## Mus musculus Mrpl12, Large ribosomal subunit protein bL12m (entries 1 to 206 of 413)

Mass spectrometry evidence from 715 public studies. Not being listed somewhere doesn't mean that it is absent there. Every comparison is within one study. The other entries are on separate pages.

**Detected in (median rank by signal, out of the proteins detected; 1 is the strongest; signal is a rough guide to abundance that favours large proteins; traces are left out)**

monocytic MDSCs — no. 81 of 1900 (1 study)
hepatoma cells — no. 200 of 8600 (1 study)
pancreatic cancer cells — no. 260 of 7100 (1 study)
KPK cells — no. 190 of 3700 (1 study)
intestinal epithelial cells — no. 300 of 7300 (1 study)
KP-1 cells — no. 220 of 3600 (1 study)
orthotopic ovarian tumor — no. 120 of 930 (1 study)
colon epithelium (Mus musculus with Citrobacter rodentium) — no. 340 of 6300 (1 study)
hematopoietic progenitor cells — no. 430 of 6600 (1 study)
mast cells — no. 450 of 6600 (1 study)
neuroblastoma tumor — no. 530 of 8200 (2 studies, 410 to 640)
Renca cells — no. 180 of 920 (1 study)
Hepa 1-6 cells — no. 480 of 6100 (2 studies, 300 to 650)
renal proximal tubule cells — no. 280 of 2000 (1 study)
large intestine — no. 540 of 7300 (1 study)
Neuro-2a cells — no. 500 of 5200 (4 studies, 140 to 1300)
intestine — no. 620 of 7600 (3 studies, 340 to 1300)
hepatocytes — no. 450 of 3900 (5 studies, 94 to 1700)
colon crypt stem cells — no. 310 of 1600 (1 study)
colon absorptive progenitor cells — no. 320 of 1600 (1 study)
kidney tubules — no. 630 of 6100 (2 studies)
right ventricle — no. 570 of 4800 (4 studies, 390 to 720)
colon enterocytes — no. 320 of 1500 (1 study)
osteoclasts — no. 520 of 3400 (1 study)
pluripotent stem cells — no. 740 of 7000 (1 study)
brown adipose tissue — no. 590 of 4300 (11 studies, middle half 410 to 1200)
hematopoietic stem cells — no. 670 of 5100 (2 studies, 560 to 770)
left ventricle — no. 640 of 4700 (6 studies, 410 to 970)
small intestine — no. 740 of 6000 (2 studies, 570 to 910)
C2C12 myotubes — no. 590 of 3800 (3 studies, 390 to 1300)
cardiac outflow tract — no. 760 of 6200 (1 study)
B16-F10 cells — no. 840 of 7400 (1 study)
CD8+ T cells — no. 800 of 6500 (14 studies, middle half 640 to 1000)
small cell lung cancer cells — no. 740 of 5700 (1 study)
Hoxb8 progenitor cells — no. 680 of 4800 (1 study)
splenic red pulp macrophages — no. 800 of 6400 (1 study)
primary myoblasts — no. 710 of 5000 (2 studies, 630 to 790)
gonadal white adipocytes — no. 870 of 7600 (1 study)
Pfa1 cells — no. 640 of 4100 (1 study)
intestinal organoids — no. 680 of 4600 (3 studies, 560 to 1400)
BV-2 cells — no. 780 of 6000 (5 studies, 600 to 1300)
heart — no. 590 of 3400 (35 studies, middle half 490 to 730)
Y1 cells — no. 600 of 3400 (1 study)
jejunum — no. 850 of 6700 (2 studies)
cecal submucosal edema — no. 470 of 2100 (1 study)
blood progenitor cells — no. 960 of 8300 (1 study)
Hoxb8-derived macrophages — no. 760 of 5100 (2 studies, 670 to 850)
gonadal adipose tissue — no. 850 of 6400 (1 study)
preCFU-E bone marrow progenitors — no. 710 of 4400 (1 study)
kidney medullary cells — no. 700 of 4200 (1 study)
colon epithelial cells — no. 740 of 4700 (5 studies, 380 to 1500)
mIMCD-3 cells — no. 770 of 5100 (2 studies, 640 to 900)
embryonic cerebral cortex — no. 870 of 6200 (2 studies, 590 to 1200)
cardiomyocytes — no. 820 of 5500 (3 studies, 580 to 1100)
cultured hippocampal neurons — no. 740 of 4400 (1 study)
RIL-175 cells — no. 490 of 1900 (1 study)
activated T cells — no. 550 of 2300 (1 study)
Purkinje cells — no. 600 of 2600 (1 study)
kidney — no. 840 of 5100 (24 studies, middle half 750 to 1400)
peritoneal macrophages — no. 980 of 6800 (1 study)
LM3 cells — no. 920 of 5800 (1 study)
soleus muscle — no. 800 of 4200 (7 studies, 220 to 2700)
macrophages — no. 910 of 5500 (2 studies, 710 to 1100)
embryonic stem cells — no. 870 of 4900 (26 studies, middle half 700 to 1400)
GT1-7 cells — no. 770 of 3700 (1 study)
astrocytes — no. 1000 of 6800 (2 studies, 560 to 1500)
IMG microglial cells — no. 1100 of 7700 (2 studies, 960 to 1300)
RAW264.7 cells — no. 920 of 5100 (4 studies, 180 to 2700)
skeletal muscle — no. 780 of 3600 (11 studies, middle half 710 to 1000)
mini-oocytes — no. 1000 of 6000 (1 study)
lung adenocarcinoma cells — no. 1000 of 5500 (1 study)
gastruloids — no. 960 of 5000 (1 study)
heart left ventricle — no. 640 of 2200 (7 studies, 240 to 3200)
fibroblasts — no. 1100 of 6400 (2 studies, 720 to 1500)
neural stem cells — no. 840 of 3600 (4 studies, 740 to 990)
stomach — no. 1200 of 7700 (3 studies, 1000 to 1400)
cerebellum — no. 1000 of 5500 (7 studies, 240 to 2200)
NCU10K cells — no. 860 of 3600 (1 study)
immortalized bone marrow-derived macrophages — no. 950 of 4400 (5 studies, 710 to 1200)
reprogrammed hepatocytes — no. 890 of 3800 (1 study)
thymus — no. 1300 of 7800 (3 studies, 780 to 1900)
muscle — no. 860 of 3500 (2 studies, 690 to 1000)
kidney abscess (Mus musculus with Staphylococcus aureus) — no. 670 of 2100 (1 study)
colon secretory progenitor cells — no. 490 of 1100 (1 study)
skeletal muscle fibers — no. 520 of 1200 (2 studies, 400 to 640)
kidney cortex — no. 620 of 1700 (2 studies, 500 to 740)
pancreatic cancer organoids — no. 1100 of 5100 (1 study)
spermatogonia — no. 1200 of 5900 (2 studies, 1100 to 1200)
mixed forebrain culture — no. 880 of 3300 (1 study)
primary hepatocytes — no. 1100 of 4900 (2 studies, 170 to 2000)
CD4+ T cells — no. 1200 of 6600 (8 studies, middle half 1100 to 2100)
embryonic fibroblasts — no. 1100 of 5300 (24 studies, middle half 790 to 1600)
NIH-3T3 cells — no. 1000 of 4600 (8 studies, middle half 890 to 1400)
bone marrow-derived dendritic cells (Mus musculus with Murine coronavirus) — no. 770 of 2600 (1 study)
AML12 cells — no. 980 of 4100 (3 studies, 950 to 1200)
preMegE bone marrow progenitors — no. 1000 of 4200 (1 study)
cortex — no. 1000 of 4200 (3 studies, 900 to 1300)
BMA3.1A7 cells — no. 1200 of 5500 (1 study)
colon — no. 950 of 3600 (10 studies, middle half 800 to 1300)
liver-recruited macrophages — no. 1100 of 4600 (1 study)
liver — no. 1100 of 4800 (87 studies, middle half 800 to 1600)
frontal cortex — no. 860 of 2800 (2 studies, 660 to 1100)
bEnd.3 cells — no. 1200 of 5300 (2 studies, 940 to 1500)
blastocyst — no. 1100 of 4300 (4 studies, 690 to 2300)
Ba/F3 cells — no. 1200 of 4900 (3 studies, 940 to 1700)
spermatocytes — no. 1400 of 7000 (1 study)
pancreatic epithelial cells — no. 1200 of 5400 (1 study)
leukemia stem cells — no. 1300 of 6100 (2 studies, 960 to 1600)
MutuDC cells — no. 1300 of 6400 (1 study)
Paneth cells — no. 1100 of 4600 (1 study)
MIN6 cells — no. 1600 of 8300 (1 study)
cultured microglia — no. 1400 of 7000 (1 study)
γδT17 cells — no. 1400 of 6100 (1 study)
intestinal crypts — no. 1100 of 3800 (2 studies, 340 to 1800)
embryo — no. 1300 of 5400 (2 studies, 1000 to 1600)
colonic mucus — no. 680 of 1500 (1 study)
heart infarct border zone — no. 950 of 2900 (1 study)
cortical neurons — no. 1300 of 5200 (8 studies, middle half 740 to 1600)
fetal liver HSPCs — no. 1100 of 3800 (1 study)
head — no. 1400 of 5800 (1 study)
trachea — no. 650 of 1300 (1 study)
ML-1 cells — no. 1500 of 7000 (1 study)
cytotoxic T cells — no. 1500 of 6600 (5 studies, 1200 to 1700)
glomerulus — no. 1300 of 5100 (4 studies, 380 to 2700)
spleen — no. 1500 of 6600 (11 studies, middle half 1000 to 2100)
cecum — no. 1200 of 4200 (1 study)
Paneth cells (Mus musculus with Salmonella enterica) — no. 1300 of 4600 (1 study)
bone marrow pro/pre-B cells — no. 1200 of 4200 (1 study)
Hoxb8-derived neutrophils — no. 1200 of 3900 (1 study)
full-grown oocytes — no. 1100 of 3200 (2 studies, 900 to 1200)
cerebral cortex — no. 1400 of 5600 (12 studies, middle half 1300 to 2000)
abscess interface (Mus musculus with Staphylococcus aureus) — no. 900 of 2200 (1 study)
pancreatic islets — no. 1500 of 5900 (3 studies, 500 to 1600)
femur — no. 1500 of 6200 (1 study)
round spermatids — no. 1500 of 6100 (2 studies)
3T3-L1 adipocytes — no. 1100 of 3000 (1 study)
bone marrow-derived dendritic cells — no. 1000 of 2900 (2 studies, 640 to 1500)
pre-B cells — no. 1100 of 3000 (2 studies, 690 to 1400)
inhibitory forebrain neurons — no. 1200 of 3800 (1 study)
proximal colon — no. 1500 of 5900 (1 study)
extensor digitorum longus muscle — no. 1200 of 3400 (2 studies, 1100 to 1200)
RAW264.7 cells (Mus musculus with Streptococcus suis) — no. 1100 of 2800 (1 study)
rectus femoris muscle — no. 1000 of 2700 (1 study)
microglia — no. 1500 of 5600 (6 studies, 1100 to 2200)
distal colon — no. 1600 of 6000 (1 study)
activated B cells — no. 1800 of 7800 (2 studies, 1200 to 2400)
spinal cord stem cell cultures — no. 1400 of 4900 (1 study)
hippocampus — no. 1400 of 4700 (32 studies, middle half 1200 to 1800)
left atrium — no. 1500 of 5300 (2 studies, 780 to 2200)
spleen B cells — no. 1600 of 5900 (2 studies, 1400 to 1800)
hypothalamus — no. 1500 of 5000 (8 studies, middle half 1200 to 1900)
B cells — no. 1600 of 6000 (3 studies, 1600 to 3300)
bone marrow-derived macrophages (Mus musculus with Mycobacterium avium) — no. 970 of 2100 (1 study)
E0771 cells — no. 1600 of 6000 (1 study)
pancreatic beta cells — no. 1100 of 2700 (2 studies, 340 to 1900)
epididymal white adipose tissue — no. 1600 of 5500 (4 studies, 960 to 2700)
pancreas — no. 1800 of 7400 (2 studies, 1300 to 2400)
ovary — no. 1800 of 6900 (2 studies, 1000 to 2500)
striatum — no. 1600 of 5200 (6 studies, 860 to 4000)
prostate — no. 1200 of 3100 (2 studies)
bone marrow — no. 1700 of 6200 (3 studies, 900 to 3600)
cortico-hippocampal neurons — no. 1300 of 3800 (1 study)
gastrocnemius muscle — no. 1300 of 3400 (5 studies, 800 to 1600)
bone marrow-derived macrophages — no. 1400 of 4300 (12 studies, middle half 1200 to 1800)
bone marrow inflammatory monocytes — no. 1800 of 6700 (1 study)
T cells — no. 1600 of 5100 (4 studies, 1000 to 3400)
ileum — no. 1400 of 3800 (2 studies, 980 to 1800)
peritoneal exudate cells — no. 1500 of 4700 (1 study)
ventral tegmental area — no. 1300 of 3200 (1 study)
activated splenocytes — no. 1600 of 5000 (1 study)
iKras PDAC cells — no. 1600 of 5100 (1 study)
spinal cord — no. 1300 of 3400 (4 studies, 930 to 2400)
muscle satellite cells — no. 1200 of 2700 (1 study)
forearm bone — no. 1800 of 6400 (1 study)
brain endothelial cells — no. 1600 of 4900 (4 studies, 1400 to 2100)
olfactory bulb — no. 1200 of 2800 (1 study)
right atrium — no. 1700 of 5500 (2 studies, 1200 to 2300)
aorta — no. 1600 of 4400 (3 studies, 1500 to 3000)
glomeruli — no. 2300 of 9700 (1 study)
cochlea — no. 920 of 1500 (1 study)
subcutaneous white adipose tissue — no. 1900 of 6100 (3 studies, 840 to 2300)
muscle-tendon junction — no. 1400 of 3400 (1 study)
retinal progenitor cells — no. 1700 of 4700 (1 study)
brain — no. 1700 of 5100 (39 studies, middle half 1300 to 2200)
sublingual gland — no. 1500 of 3900 (1 study)
preosteoclasts — no. 1800 of 5600 (1 study)
circle of Willis — no. 1500 of 4000 (1 study)
dentate gyrus — no. 1500 of 3800 (2 studies, 1300 to 1700)
pelvis — no. 1900 of 6100 (1 study)
TtT/GF cells — no. 1100 of 2000 (1 study)
back skin — no. 1500 of 3600 (1 study)
calvarial osteoblasts — no. 1700 of 4800 (1 study)
tibialis anterior muscle — no. 1200 of 2300 (2 studies)
adipose tissue — no. 2000 of 6500 (1 study)
skin fibroblasts — no. 1800 of 5400 (1 study)
CLU177 cells — no. 1600 of 4100 (1 study)
hippocampal neurons — no. 2200 of 7300 (2 studies, 1500 to 2800)
liver sinusoidal endothelial cells — no. 2000 of 6500 (1 study)
Hoxb8-FL cells — no. 1300 of 2600 (1 study)
peritoneal mast cells — no. 1700 of 4700 (1 study)
embryo head — no. 2200 of 7400 (1 study)
morula — no. 1700 of 4300 (2 studies, 690 to 2700)
quadriceps muscle — no. 1400 of 3100 (3 studies, 860 to 2100)
dentate gyrus granule cell layer — no. 1600 of 3700 (1 study)
LSK hematopoietic stem and progenitor cells — no. 1000 of 1500 (1 study)
submandibular gland — no. 1600 of 3900 (1 study)